**Rbbp8nl (RBBP8 N-terminal like), Mus musculus**

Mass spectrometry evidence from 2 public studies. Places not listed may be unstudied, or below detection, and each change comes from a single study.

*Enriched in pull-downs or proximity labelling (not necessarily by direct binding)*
streptavidin pull-downs from mouse embryonic stem cells stably expressing BirA* fusion proteins; BirA*-LSD1 pull-down vs BirA*-NLS, before retinoic acid: 6-fold (n=4)
streptavidin pull-downs from mouse embryonic stem cells stably expressing BirA* fusion proteins; BirA*-LSD1 pull-down vs BirA*-NLS, retinoic acid for 24 h: 8.7-fold (n=4)

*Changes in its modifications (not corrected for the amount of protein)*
S248 phosphorylation (A2ABX0): mouse embryonic stem cells (E14TG2a) differentiated towards epiblast-like cells; 72 h of epiblast-like cell induction vs untreated: quantified only in 72 h (n=4)